Title: Cationic metabolites in lower small intestine contents of untreated C57BL/6 mice

Contents of the lower small intestine were collected from untreated, conventionally raised C57BL/6 mice on standard chow. Gut contents mix host secretions, bacterial products and diet. This page covers positively charged small molecules such as amino acids, amines and nucleosides.

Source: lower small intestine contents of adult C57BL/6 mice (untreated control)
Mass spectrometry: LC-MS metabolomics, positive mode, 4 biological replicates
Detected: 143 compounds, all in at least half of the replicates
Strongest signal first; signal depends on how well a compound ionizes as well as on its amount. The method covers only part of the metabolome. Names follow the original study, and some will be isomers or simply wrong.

Urea
Glycerol
Glutamic acid
Glycine
Taurine
Alanine
Aspartic acid
Lysine
Choline
Leucine
Glutamine
Arginine
Serine
Tyrosine
Valine
Glycerophosphocholine
Phenylalanine
Threonine
Isoleucine
Proline
Creatinine
Creatine
Asparagine
Tryptophan
Citrulline
Histidine
Methionine
Ornithine
Putrescine
Spermidine
Sarcosine
Indole-3-acetaldehyde
Thymidine
Gly-Leu
Hypoxanthine
Phosphorylcholine
Cystine
Uridine
Trimethylamine
Histamine
Xanthine
Glu-Glu
Carnitine
Cadaverine
Methionine sulfoxide
Betaine
Ala-Ala
Inosine
Gly-Gly
5-Hydroxyindoleacetic acid
N-Acetylglucosamine
2'-Deoxyinosine: found in 2 of 4
GABA
N1-Acetylspermidine
Guanine
Proline betaine
Hypotaurine
Cysteine-glutathione disulfide
Uracil: found in 3 of 4
Mannosamine: found in 3 of 4
Deoxyguanosine
CAR 2:0
N-Acetylornithine
Urocanic acid
Glucosamine
Saccharopine
beta-Alanine
Betaine aldehyde
N-Acetylvaline
Guanosine
Cytidine
N-Acetylputrescine
N6,N6,N6-Trimethyllysine
N-Acetylhistidine
Riboflavin
Deoxycytidine
1-Methylnicotinamide
gamma-Butyrobetaine
Ophthalmic acid
7-Methylguanine
1,3-Diaminopropane
S-Adenosylmethionine
Imidazolelactic acid
Argininosuccinic acid
Adenosine
Trigonelline
Indole-3-ethanol
N-Acetylhistamine
N8-Acetylspermidine
6-Hydroxynicotinic acid
Pyridoxamine
2-Aminoadipic acid: found in 3 of 4
Nicotinamide
Betonicine
Serotonin
5-Hydroxylysine
Dihydrobiopterin
Guanidoacetic acid: found in 3 of 4
5-Methyl-2'-deoxycytidine
1-Amino-2-propanol
NMN
Ectoine
Acetylcholine
ADMA
Tyramine
Cytosine
4-Guanidinobutanoic acid
N6-Acetyllysine
1-Methylhistamine
6-Aminohexanoic acid: found in 2 of 4
Glutathione disulfide: found in 3 of 4
Adenine
Agmatine
Guanidinosuccinic acid
3-Methylhistidine
Glucosaminic acid
Spermine
alpha-Methylserine: found in 3 of 4
5-Aminolevulinic acid
Isoamylamine: found in 2 of 4
N1,N8-Diacetylspermidine
N-Methylglutamic acid
Thiamine
O-Acetylserine: found in 2 of 4
5'-Methylthioadenosine
Trimethylamine N-oxide: found in 3 of 4
Imidazoleacetic acid
Carnosine
1-Methyladenosine
Pipecolic acid
5-Methylcytosine
Anserine
DOPA
Xanthosine: found in 3 of 4
S-Adenosylhomocysteine
SDMA
4-Aminobenzoic acid: found in 3 of 4
trans-Zeatin: found in 2 of 4
Phe-Phe: found in 2 of 4
3-Amino-1,2-propanediol: found in 2 of 4
Thiamine monophosphate: found in 2 of 4
N1,N12-Diacetylspermine
Bis(3-aminopropyl)amine

Urea, glycerol and free amino acids, led by glutamic acid, glycine and alanine, rank highest, reflecting digestion of dietary protein in the small intestine. Taurine, freed from conjugated bile acids, is also prominent.